# Serum lysophospholipids and ether phosphatidylcholines in high-fat-fed C57BL/6 mice given deoxycholic acid

Male C57BL/6 mice were fed a high-fat diet for nine months. Half of them also received deoxycholic acid, a secondary bile acid, in their drinking water, as a model of bile reflux. Serum lipids were measured with a targeted panel covering lysophosphatidylcholines, lysophosphatidylethanolamines and ether-linked phosphatidylcholines.

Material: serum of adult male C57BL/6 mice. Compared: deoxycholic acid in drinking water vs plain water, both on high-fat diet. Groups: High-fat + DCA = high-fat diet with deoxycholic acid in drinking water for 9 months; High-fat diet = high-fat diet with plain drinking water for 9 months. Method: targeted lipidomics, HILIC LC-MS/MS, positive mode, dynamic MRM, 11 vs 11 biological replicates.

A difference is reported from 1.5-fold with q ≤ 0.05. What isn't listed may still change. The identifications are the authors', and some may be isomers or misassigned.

Of 72 compounds compared, none was higher and 2 lower in “High-fat + DCA” than in “High-fat diet”.

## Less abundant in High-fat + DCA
LPC 24:0	1.7x, 11/11 agree
LPC 22:0	1.6x, 10/11 agree

Two very-long-chain saturated lysophosphatidylcholines (22:0 and 24:0) are lower with the bile acid. These species are also lower on chow than on the high-fat diet, so the bile acid partly offsets a diet-associated rise.